## Oryza sativa Os01g0681200 (Long-chain-fatty-acid--CoA ligase)

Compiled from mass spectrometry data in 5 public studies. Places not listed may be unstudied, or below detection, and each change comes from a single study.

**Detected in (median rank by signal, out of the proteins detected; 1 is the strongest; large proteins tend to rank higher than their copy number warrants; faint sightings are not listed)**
- seed | rank 1800 of 6000 (1 study)
- leaf | rank 2700 of 7500 (3 studies, 930 to 3600)
- seedling | rank 2400 of 4200 (1 study)

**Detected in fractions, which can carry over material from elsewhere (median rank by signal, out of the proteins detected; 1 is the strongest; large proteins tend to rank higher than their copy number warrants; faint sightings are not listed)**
- leaf, plasma membrane | rank 260 of 2000 (1 study)
- leaf sheath, plasma membrane | rank 360 of 1900 (1 study)

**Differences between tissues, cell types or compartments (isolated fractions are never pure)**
- Oryza sativa; seed vs leaf: 2.6x higher (n=3)